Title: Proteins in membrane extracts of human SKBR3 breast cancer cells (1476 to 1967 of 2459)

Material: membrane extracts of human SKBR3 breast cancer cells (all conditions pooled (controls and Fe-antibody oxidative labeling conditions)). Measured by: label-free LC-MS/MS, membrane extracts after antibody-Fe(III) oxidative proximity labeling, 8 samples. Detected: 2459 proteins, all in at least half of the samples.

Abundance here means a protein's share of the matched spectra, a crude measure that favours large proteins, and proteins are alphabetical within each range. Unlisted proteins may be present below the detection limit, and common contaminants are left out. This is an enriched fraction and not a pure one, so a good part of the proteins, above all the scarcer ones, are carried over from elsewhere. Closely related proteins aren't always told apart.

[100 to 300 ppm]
gene,protein name
ABCF3,ATP-binding cassette sub-family F member 3
ACTC1,"Actin, alpha cardiac muscle 1"
ADGRG1,Adhesion G-protein coupled receptor G1
AHSA1,Activator of 90 kDa heat shock protein ATPase homolog 1
ALDH18A1,Delta-1-pyrroline-5-carboxylate synthase
ALG11,"GDP-Man:Man(3)GlcNAc(2)-PP-Dol alpha-1,2-mannosyltransferase"
APOO,MICOS complex subunit MIC26
AQR,RNA helicase aquarius
ARF5,ADP-ribosylation factor 5
ARHGEF16,Rho guanine nucleotide exchange factor 16
ARL1,ADP-ribosylation factor-like protein 1
ATG9A,Autophagy-related protein 9A
ATP2C1,Calcium-transporting ATPase type 2C member 1
ATP5MJ,"ATP synthase F(0) complex subunit j, mitochondrial"
ATP6V1B2,"V-type proton ATPase subunit B, brain isoform"
ATP6V1E1,V-type proton ATPase subunit E 1
BAG6,Large proline-rich protein BAG6
BAZ2A,Bromodomain adjacent to zinc finger domain protein 2A
BET1,BET1 homolog
BNIP1,Vesicle transport protein SEC20
CAMK2D,Calcium/calmodulin-dependent protein kinase type II subunit delta
CAP1,Adenylyl cyclase-associated protein 1
CBX3,Chromobox protein homolog 3
CCDC51,Mitochondrial potassium channel
CDC42BPB,Serine/threonine-protein kinase MRCK beta
CDK13,Cyclin-dependent kinase 13
CHCHD6,MICOS complex subunit MIC25
CLCN7,H(+)/Cl(-) exchange transporter 7
CLDN3,Claudin-3
CLPB,Mitochondrial disaggregase
COA3,"Cytochrome c oxidase assembly factor 3 homolog, mitochondrial"
COX6A1,"Cytochrome c oxidase subunit 6A1, mitochondrial"
COX7A2L,"Cytochrome c oxidase subunit 7A2-like, mitochondrial"
CUL4A,Cullin-4A
CYP2J2,Cytochrome P450 2J2
DCXR,L-xylulose reductase
DDR1,Epithelial discoidin domain-containing receptor 1
DDX23,Probable ATP-dependent RNA helicase DDX23
DGAT1,Diacylglycerol O-acyltransferase 1
DHTKD1,2-oxoadipate dehydrogenase complex component E1
DIMT1,Dimethyladenosine transferase
DNAJA1,DnaJ homolog subfamily A member 1
DNAJA3,"DnaJ homolog subfamily A member 3, mitochondrial"
DNAJB1,DnaJ homolog subfamily B member 1
DNMT1,DNA (cytosine-5)-methyltransferase 1
DPM3,Dolichol-phosphate mannosyltransferase subunit 3
DSTN,Destrin
DYNLT1,Dynein light chain Tctex-type 1
EIF2B4,Translation initiation factor eIF2B subunit delta
EIF3D,Eukaryotic translation initiation factor 3 subunit D
ELMOD2,ELMO domain-containing protein 2
ENG,Endoglin
ERGIC2,Endoplasmic reticulum-Golgi intermediate compartment protein 2
ESRP2,Epithelial splicing regulatory protein 2
EXOC5,Exocyst complex component 5
FAM98A,Protein FAM98A
FASTKD5,"FAST kinase domain-containing protein 5, mitochondrial"
FITM2,Acyl-coenzyme A diphosphatase FITM2
FUBP3,Far upstream element-binding protein 3
FUNDC2,FUN14 domain-containing protein 2
FXYD3,FXYD domain-containing ion transport regulator 3
GEMIN4,Gem-associated protein 4
GFM1,"Elongation factor G, mitochondrial"
GIGYF2,GRB10-interacting GYF protein 2
GLYR1,Cytokine-like nuclear factor N-PAC
GPR107,Protein GPR107
HEATR5B,HEAT repeat-containing protein 5B
HIBADH,"3-hydroxyisobutyrate dehydrogenase, mitochondrial"
HNRNPAB,Heterogeneous nuclear ribonucleoprotein A/B
HSPA14,Heat shock 70 kDa protein 14
HSPE1,"10 kDa heat shock protein, mitochondrial"
IMP3,U3 small nucleolar ribonucleoprotein protein IMP3
ITGA2,Integrin alpha-2
L1CAM,Neural cell adhesion molecule L1
LAMB1,Laminin subunit beta-1
MAP4,Microtubule-associated protein 4
MFN2,Mitofusin-2
MFSD10,Major facilitator superfamily domain-containing protein 10
MMGT1,ER membrane protein complex subunit 5
MRPL20,Large ribosomal subunit protein bL20m
MRPL28,Large ribosomal subunit protein bL28m
MRPL41,Large ribosomal subunit protein mL41
MRPL43,Large ribosomal subunit protein mL43
MRPS26,Small ribosomal subunit protein mS26
MRPS5,Small ribosomal subunit protein uS5m
MRTO4,mRNA turnover protein 4 homolog
MT-CYB,Cytochrome b
NCAPG,Condensin complex subunit 3
NDUFAF2,NADH dehydrogenase [ubiquinone] 1 alpha subcomplex assembly factor 2
NDUFB1,NADH dehydrogenase [ubiquinone] 1 beta subcomplex subunit 1
NDUFB3,NADH dehydrogenase [ubiquinone] 1 beta subcomplex subunit 3
NDUFB8,"NADH dehydrogenase [ubiquinone] 1 beta subcomplex subunit 8, mitochondrial"
NME3,Nucleoside diphosphate kinase 3
NOL7,U3 small nucleolar RNA-associated protein NOL7
NOP16,Nucleolar protein 16
NPTN,Neuroplastin
NUP133,Nuclear pore complex protein Nup133
NUP85,Nuclear pore complex protein Nup85
NUP88,Nuclear pore complex protein Nup88
NXF1,Nuclear RNA export factor 1
OCIAD1,OCIA domain-containing protein 1
OST4,Dolichyl-diphosphooligosaccharide--protein glycosyltransferase subunit 4
PEX11A,Peroxisomal membrane protein 11A
PEX13,Peroxisomal membrane protein PEX13
PFN1,Profilin-1
PIGO,"GPI ethanolamine phosphate transferase 3, catalytic subunit"
PLCD1,"1-phosphatidylinositol 4,5-bisphosphate phosphodiesterase delta-1"
PLD2,Phospholipase D2
PLIN3,Perilipin-3
PMPCB,Mitochondrial-processing peptidase subunit beta
POLDIP3,Polymerase delta-interacting protein 3
POLR1E,DNA-directed RNA polymerase I subunit RPA49
POLRMT,"DNA-directed RNA polymerase, mitochondrial"
PPP1R13L,RelA-associated inhibitor
PRAF2,PRA1 family protein 2
PRNP,Major prion protein
PSMD7,26S proteasome non-ATPase regulatory subunit 7
PTP4A2,Protein tyrosine phosphatase type IVA 2
RAB9A,Ras-related protein Rab-9A
RAP1A,Ras-related protein Rap-1A
RBBP4/RBBP7,Histone-binding protein RBBP4
RBBP7,Histone-binding protein RBBP7
RDH13,Retinol dehydrogenase 13
RMDN3,Regulator of microtubule dynamics protein 3
RNH1,Ribonuclease inhibitor
RPS28,Small ribosomal subunit protein eS28
RRP7A,Ribosomal RNA-processing protein 7 homolog A
RUVBL1,RuvB-like 1
S100A6,Protein S100-A6
SDAD1,Protein SDA1 homolog
SELENOS,Selenoprotein S
SEPTIN11,Septin-11
SLC39A9,Zinc transporter ZIP9
SLIRP,"SRA stem-loop-interacting RNA-binding protein, mitochondrial"
SLTM,SAFB-like transcription modulator
SNRPB/SNRPN,Small nuclear ribonucleoprotein-associated proteins B and B'
SNRPB2,U2 small nuclear ribonucleoprotein B''
SNRPD2,Small nuclear ribonucleoprotein Sm D2
SNX3,Sorting nexin-3
SPCS3,Signal peptidase complex subunit 3
STAT3,Signal transducer and activator of transcription 3
SYNJ2BP,Synaptojanin-2-binding protein
SYTL4,Synaptotagmin-like protein 4
TLCD1,TLC domain-containing protein 1
TM7SF2,Delta(14)-sterol reductase TM7SF2
TMEM120A,Transmembrane protein 120A
TMEM161A,Transmembrane protein 161A
TMEM38B,Trimeric intracellular cation channel type B
TPD52,Tumor protein D52
TRIM25,E3 ubiquitin/ISG15 ligase TRIM25
TRMT1L,tRNA (guanine(27)-N(2))-dimethyltransferase
TSFM,"Elongation factor Ts, mitochondrial"
TUBB4B,Tubulin beta-4B chain
UFSP2,Ufm1-specific protease 2
UQCC1,Ubiquinol-cytochrome c reductase complex assembly factor 1
VAMP7,Vesicle-associated membrane protein 7
VKORC1L1,Vitamin K epoxide reductase complex subunit 1-like protein 1
VMP1,Vacuole membrane protein 1
VPS13C,Intermembrane lipid transfer protein VPS13C
VPS18,Vacuolar protein sorting-associated protein 18 homolog
VWA8,von Willebrand factor A domain-containing protein 8
WDR11,WD repeat-containing protein 11
XRCC1,DNA repair protein XRCC1
YBX3,Y-box-binding protein 3
YIF1A,Protein YIF1A
YIPF6,Protein YIPF6
ZDHHC13,Palmitoyltransferase ZDHHC13

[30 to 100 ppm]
symbol,name
ABCB6,ATP-binding cassette sub-family B member 6
ACP2,Lysosomal acid phosphatase
ACTBL2,Beta-actin-like protein 2
ADRM1,Proteasomal ubiquitin receptor ADRM1
AHCYL1,S-adenosylhomocysteine hydrolase-like protein 1
AK2,"Adenylate kinase 2, mitochondrial"
ALG3,"Dol-P-Man:Man(5)GlcNAc(2)-PP-Dol alpha-1,3-mannosyltransferase"
ALG6,"Dolichyl pyrophosphate Man9GlcNAc2 alpha-1,3-glucosyltransferase"
ANO10,Anoctamin-10
ANXA7,Annexin A7
AP2S1,AP-2 complex subunit sigma
APP,Amyloid-beta precursor protein
ARHGEF7,Rho guanine nucleotide exchange factor 7
ARPC5,Actin-related protein 2/3 complex subunit 5
ARRDC1,Arrestin domain-containing protein 1
ATAD3B,ATPase family AAA domain-containing protein 3B
ATM,Serine-protein kinase ATM
ATP5F1E/ATP5F1EP2,"ATP synthase F(1) complex subunit epsilon, mitochondrial"
ATP6V0B,V-type proton ATPase 21 kDa proteolipid subunit c''
BCAP29,B-cell receptor-associated protein 29
BET1L,BET1-like protein
BUD23,18S rRNA (guanine-N(7))-methyltransferase
C3,Complement C3
CAPNS1,Calpain small subunit 1
CAPZA2,F-actin-capping protein subunit alpha-2
CC2D1A,Coiled-coil and C2 domain-containing protein 1A
CCAR2,Cell cycle and apoptosis regulator protein 2
CD47,Leukocyte surface antigen CD47
CDC73,Parafibromin
CDKAL1,Threonylcarbamoyladenosine tRNA methylthiotransferase
CENPB,Major centromere autoantigen B
CEP131,Centrosomal protein of 131 kDa
CEPT1,Choline/ethanolaminephosphotransferase 1
CHCHD4,Mitochondrial intermembrane space import and assembly protein 40
CHTF18,Chromosome transmission fidelity protein 18 homolog
CLDN7,Claudin-7
CLIC1,Chloride intracellular channel protein 1
CLMN,Calmin
CNOT11,CCR4-NOT transcription complex subunit 11
CNPY2,Protein canopy homolog 2
COA1,Cytochrome c oxidase assembly factor 1 homolog
COLGALT1,Procollagen galactosyltransferase 1
COPB2,Coatomer subunit beta'
COQ8A,"Atypical kinase COQ8A, mitochondrial"
COX7A2,"Cytochrome c oxidase subunit 7A2, mitochondrial"
CPSF6,Cleavage and polyadenylation specificity factor subunit 6
CPVL,Probable serine carboxypeptidase CPVL
CROT,Peroxisomal carnitine O-octanoyltransferase
CRYBG1,Beta/gamma crystallin domain-containing protein 1
CSNK1E,Casein kinase I isoform epsilon
CSTF3,Cleavage stimulation factor subunit 3
CTNNA1,Catenin alpha-1
CYB561,Transmembrane ascorbate-dependent reductase CYB561
CYBA,Cytochrome b-245 light chain
CYBC1,Cytochrome b-245 chaperone 1
CYFIP2,Cytoplasmic FMR1-interacting protein 2
CYRIB,CYFIP-related Rac1 interactor B
DDX20,Probable ATP-dependent RNA helicase DDX20
DDX51,ATP-dependent RNA helicase DDX51
DDX52,Probable ATP-dependent RNA helicase DDX52
DECR2,"Peroxisomal 2,4-dienoyl-CoA reductase [(3E)-enoyl-CoA-producing]"
DHX29,ATP-dependent RNA helicase DHX29
DHX33,ATP-dependent RNA helicase DHX33
DIAPH2,Protein diaphanous homolog 2
DIP2B,Disco-interacting protein 2 homolog B
DNAJC25,DnaJ homolog subfamily C member 25
DNAJC3,DnaJ homolog subfamily C member 3
DOCK5,Dedicator of cytokinesis protein 5
DOLPP1,Dolichyldiphosphatase 1
ECSIT,"Evolutionarily conserved signaling intermediate in Toll pathway, mitochondrial"
EIF1AX,"Eukaryotic translation initiation factor 1A, X-chromosomal"
EIF2B1,Translation initiation factor eIF2B subunit alpha
EIF2S2,Eukaryotic translation initiation factor 2 subunit 2
EIF5B,Eukaryotic translation initiation factor 5B
ELOVL5,Very long chain fatty acid elongase 5
EMC3,ER membrane protein complex subunit 3
EMC7,Endoplasmic reticulum membrane protein complex subunit 7
EML4,Echinoderm microtubule-associated protein-like 4
EPB41L4B,Band 4.1-like protein 4B
ERBIN,Erbin
ERLIN1,Erlin-1
ERO1A,ERO1-like protein alpha
ERP29,Endoplasmic reticulum resident protein 29
ETFA,"Electron transfer flavoprotein subunit alpha, mitochondrial"
EVC2,Limbin
EXOC7,Exocyst complex component 7
EXOSC6,Exosome complex component MTR3
FAM210A,Protein FAM210A
FAM8A1,Protein FAM8A1
FARP1,"FERM, ARHGEF and pleckstrin domain-containing protein 1"
FBXL18,F-box/LRR-repeat protein 18
FDFT1,Squalene synthase
FKBP8,Peptidyl-prolyl cis-trans isomerase FKBP8
FLVCR1,Choline/ethanolamine transporter FLVCR1
FUBP1,Far upstream element-binding protein 1
FXR2,RNA-binding protein FXR2
GAK,Cyclin-G-associated kinase
GAR1,H/ACA ribonucleoprotein complex subunit 1
GATAD2A,Transcriptional repressor p66-alpha
GBF1,Golgi-specific brefeldin A-resistance guanine nucleotide exchange factor 1
GIT2,ARF GTPase-activating protein GIT2
GLDC,"Glycine dehydrogenase (decarboxylating), mitochondrial"
GNL2,Nucleolar GTP-binding protein 2
GOLT1B,Vesicle transport protein GOT1B
GPATCH4,G patch domain-containing protein 4
GPX4,Phospholipid hydroperoxide glutathione peroxidase GPX4
GRWD1,Glutamate-rich WD repeat-containing protein 1
GSK3B,Glycogen synthase kinase-3 beta
GSPT1,Eukaryotic peptide chain release factor GTP-binding subunit ERF3A
GSPT2,Eukaryotic peptide chain release factor GTP-binding subunit ERF3B
GTF3C2,General transcription factor 3C polypeptide 2
GUSB,Beta-glucuronidase
H2BC20P/H2BC19P,Putative histone H2B type 2-C
H3-4,Histone H3.1t
HAX1,HCLS1-associated protein X-1
HDAC1/HDAC2,Histone deacetylase 1
HMGA1,High mobility group protein HMG-I/HMG-Y
HNRNPH3,Heterogeneous nuclear ribonucleoprotein H3
IDH3B,"Isocitrate dehydrogenase [NAD] subunit beta, mitochondrial"
IMPDH1,Inosine-5'-monophosphate dehydrogenase 1
JAGN1,Protein jagunal homolog 1
JAK1,Tyrosine-protein kinase JAK1
JTB,Protein JTB
KIDINS220,Kinase D-interacting substrate of 220 kDa
KIF23,Kinesin-like protein KIF23
KLRG2,Killer cell lectin-like receptor subfamily G member 2
KRAS,GTPase KRas
LANCL1,Glutathione S-transferase LANCL1
LARS1,"Leucine--tRNA ligase, cytoplasmic"
LIG3,DNA ligase 3
LPGAT1,Acyl-CoA:lysophosphatidylglycerol acyltransferase 1
LRBA,Lipopolysaccharide-responsive and beige-like anchor protein
MAIP1,"m-AAA protease-interacting protein 1, mitochondrial"
MAK16,Protein MAK16 homolog
MARCKSL1,MARCKS-related protein
MCM3,DNA replication licensing factor MCM3
MCUB,"Calcium uniporter regulatory subunit MCUb, mitochondrial"
MED23,Mediator of RNA polymerase II transcription subunit 23
MED24,Mediator of RNA polymerase II transcription subunit 24
METAP2,Methionine aminopeptidase 2
MGAT1,"Alpha-1,3-mannosyl-glycoprotein 2-beta-N-acetylglucosaminyltransferase"
MIDEAS,Mitotic deacetylase-associated SANT domain protein
MPC1,Mitochondrial pyruvate carrier 1
MPHOSPH10,U3 small nucleolar ribonucleoprotein protein MPP10
MROH1,Maestro heat-like repeat-containing protein family member 1
MRPL16,Large ribosomal subunit protein uL16m
MRPL22,Large ribosomal subunit protein uL22m
MRPL23,Large ribosomal subunit protein uL23m
MRPL39,Large ribosomal subunit protein mL39
MRPS17,Small ribosomal subunit protein uS17m
MRPS18A,Large ribosomal subunit protein mL66
MRPS18B,Small ribosomal subunit protein mS40
MT-CO3,Cytochrome c oxidase subunit 3
MTCL2,Microtubule cross-linking factor 2
MYH10,Myosin-10
MYO19,Unconventional myosin-XIX
MYO9B,Unconventional myosin-IXb
NACC1,Nucleus accumbens-associated protein 1
NCAPH,Condensin complex subunit 2
NDRG1,Protein NDRG1
NDUFAB1,"Acyl carrier protein, mitochondrial"
NDUFS7,"NADH dehydrogenase [ubiquinone] iron-sulfur protein 7, mitochondrial"
NDUFS8,"NADH dehydrogenase [ubiquinone] iron-sulfur protein 8, mitochondrial"
NECTIN2,Nectin-2
NELFB,Negative elongation factor B
NFXL1,NF-X1-type zinc finger protein NFXL1
NGDN,Neuroguidin
NIPSNAP1,Protein NipSnap homolog 1
NOP10,H/ACA ribonucleoprotein complex subunit 3
NOTCH2,Neurogenic locus notch homolog protein 2
NRM,Nurim
NSA2,Ribosome biogenesis protein NSA2 homolog
NUP153,Nuclear pore complex protein Nup153
NUP35,Nucleoporin NUP35
OCIAD2,OCIA domain-containing protein 2
ONECUT3,One cut domain family member 3
ORC3,Origin recognition complex subunit 3
ORC4,Origin recognition complex subunit 4
PABPC4,Polyadenylate-binding protein 4
PACSIN2,Protein kinase C and casein kinase substrate in neurons protein 2
PAXX,Protein PAXX
PC,"Pyruvate carboxylase, mitochondrial"
PCM1,Pericentriolar material 1 protein
PDXDC1,Pyridoxal-dependent decarboxylase domain-containing protein 1
PEX6,Peroxisomal ATPase PEX6
PIK3C2A,Phosphatidylinositol 4-phosphate 3-kinase C2 domain-containing subunit alpha
PKMYT1,Membrane-associated tyrosine- and threonine-specific cdc2-inhibitory kinase
PLAA,Phospholipase A-2-activating protein
PNN,Pinin
POLR1A,DNA-directed RNA polymerase I subunit RPA1
POTEE,POTE ankyrin domain family member E
PPA2,"Inorganic pyrophosphatase 2, mitochondrial"
PRKRA,Interferon-inducible double-stranded RNA-dependent protein kinase activator A
PRP4K,Serine/threonine-protein kinase PRP4 homolog
PRPF4,U4/U6 small nuclear ribonucleoprotein Prp4
PSMB3,Proteasome subunit beta type-3
PSMD2,26S proteasome non-ATPase regulatory subunit 2
PSMD6,26S proteasome non-ATPase regulatory subunit 6
PTBP3,Polypyrimidine tract-binding protein 3
PUF60,Poly(U)-binding-splicing factor PUF60
PUM1,Pumilio homolog 1
PVR,Poliovirus receptor
PXDN,Peroxidasin homolog
PYCR2,Pyrroline-5-carboxylate reductase 2
PYGB,"Glycogen phosphorylase, brain form"
RAB29,Ras-related protein Rab-7L1
RAB3GAP1,Rab3 GTPase-activating protein catalytic subunit
RACGAP1,Rac GTPase-activating protein 1
RB1,Retinoblastoma-associated protein
RBM19,Probable RNA-binding protein 19
RBM47,RNA-binding protein 47
RCC1L,RCC1-like G exchanging factor-like protein
RFC2,Replication factor C subunit 2
RFC4,Replication factor C subunit 4
RFC5,Replication factor C subunit 5
RINT1,RAD50-interacting protein 1
RNF139,E3 ubiquitin-protein ligase RNF139
RNF170,E3 ubiquitin-protein ligase RNF170
ROCK1,Rho-associated protein kinase 1
ROMO1,Reactive oxygen species modulator 1
RP2,Protein XRP2
RPL26L1,Ribosomal protein uL24-like
RPRD2,Regulation of nuclear pre-mRNA domain-containing protein 2
RRAS,Ras-related protein R-Ras
RRP8,Ribosomal RNA-processing protein 8
RTKN,Rhotekin
RTN2,Reticulon-2
RUVBL2,RuvB-like 2
SCAF4,SR-related and CTD-associated factor 4
SEC11A,Signal peptidase complex catalytic subunit SEC11A
SEC13,Protein SEC13 homolog
SEC61G,Protein transport protein Sec61 subunit gamma
SELENOK,Selenoprotein K
SENP3,Sentrin-specific protease 3
SERINC2,Serine incorporator 2
SFXN2,Sideroflexin-2
SFXN4,Sideroflexin-4
SIN3A,Paired amphipathic helix protein Sin3a
SKIC2,Superkiller complex protein 2
SKIC8,Superkiller complex protein 8
SLC25A19,Mitochondrial thiamine pyrophosphate carrier
SLC25A32,Solute carrier family 25 member 32
SLC30A6,Zinc transporter 6
SLC35A1,CMP-sialic acid transporter
SLC35A2,UDP-galactose translocator
SLC37A4,Glucose-6-phosphate exchanger SLC37A4
SLC39A1,Zinc transporter ZIP1
SLC44A1,Choline transporter-like protein 1
SLC66A3,Solute carrier family 66 member 3
SLC7A1,High affinity cationic amino acid transporter 1
SMARCC1,SWI/SNF complex subunit SMARCC1
SMU1,WD40 repeat-containing protein SMU1
SNX14,Sorting nexin-14
SNX2,Sorting nexin-2
SNX27,Sorting nexin-27
SPCS1,Signal peptidase complex subunit 1
SQLE,Squalene monooxygenase
SRC,Proto-oncogene tyrosine-protein kinase Src
SRP14,Signal recognition particle 14 kDa protein
SRSF5,Serine/arginine-rich splicing factor 5
SSR2,Translocon-associated protein subunit beta
STAG1,Cohesin subunit SA-1
STBD1,Starch-binding domain-containing protein 1
STK10,Serine/threonine-protein kinase 10
STON2,Stonin-2
STX18,Syntaxin-18
STX8,Syntaxin-8
SUCLG1,"Succinate--CoA ligase [ADP/GDP-forming] subunit alpha, mitochondrial"
SURF1,Surfeit locus protein 1
SYNGR1,Synaptogyrin-1
SYNGR3,Synaptogyrin-3
SYS1,Protein SYS1 homolog
TARS2,"Threonine--tRNA ligase, mitochondrial"
TBC1D10B,TBC1 domain family member 10B
TEX2,Testis-expressed protein 2
TFAP2A/TFAP2E/TFAP2B/…,Transcription factor AP-2-alpha
TIMM17B,Mitochondrial import inner membrane translocase subunit Tim17-B
TIMM9,Mitochondrial import inner membrane translocase subunit Tim9
TJP2,Tight junction protein 2
TMCO3,Transmembrane and coiled-coil domain-containing protein 3
TMEM14A,Transmembrane protein 14A
TMEM167A,Protein kish-A
TMEM192,Transmembrane protein 192
TMEM30B,Cell cycle control protein 50B
TMEM41A,Transmembrane protein 41A
TMEM63B,Mechanosensitive cation channel TMEM63B
TMUB1,Transmembrane and ubiquitin-like domain-containing protein 1
TNKS1BP1,182 kDa tankyrase-1-binding protein
TPP1,Tripeptidyl-peptidase 1
TPR,Nucleoprotein TPR
TREX1,Three-prime repair exonuclease 1
TRIM4,E3 ubiquitin-protein ligase TRIM4
TRIM59,Tripartite motif-containing protein 59
TSPAN15,Tetraspanin-15
TYW1,S-adenosyl-L-methionine-dependent tRNA 4-demethylwyosine synthase TYW1
UBE2D3/UBE2D2,Ubiquitin-conjugating enzyme E2 D3
UBE2G2,Ubiquitin-conjugating enzyme E2 G2
UBE2M,NEDD8-conjugating enzyme Ubc12
UQCC3,Ubiquinol-cytochrome-c reductase complex assembly factor 3
USE1,Vesicle transport protein USE1
USO1,General vesicular transport factor p115
USP10,Ubiquitin carboxyl-terminal hydrolase 10
USP8,Ubiquitin carboxyl-terminal hydrolase 8
UTP23,rRNA-processing protein UTP23 homolog
UTP6,U3 small nucleolar RNA-associated protein 6 homolog
VASN,Vasorin
VMA22,Vacuolar ATPase assembly protein VMA22
VN1R5,Vomeronasal type-1 receptor 5
VPS29,Vacuolar protein sorting-associated protein 29
VPS33A,Vacuolar protein sorting-associated protein 33A
VPS52,Vacuolar protein sorting-associated protein 52 homolog
VTI1A,Vesicle transport through interaction with t-SNAREs homolog 1A
WASHC4,WASH complex subunit 4
WBP11,WW domain-binding protein 11
WDR33,pre-mRNA 3' end processing protein WDR33
WDR74,WD repeat-containing protein 74
WNK1,Serine/threonine-protein kinase WNK1
XAB2,Pre-mRNA-splicing factor SYF1
XRN1,5'-3' exoribonuclease 1
YIPF2,Protein YIPF2
YTHDF1,YTH domain-containing family protein 1
YWHAZ,14-3-3 protein zeta/delta
ZC2HC1A,Zinc finger C2HC domain-containing protein 1A
ZDHHC5,Palmitoyltransferase ZDHHC5
ZW10,Centromere/kinetochore protein zw10 homolog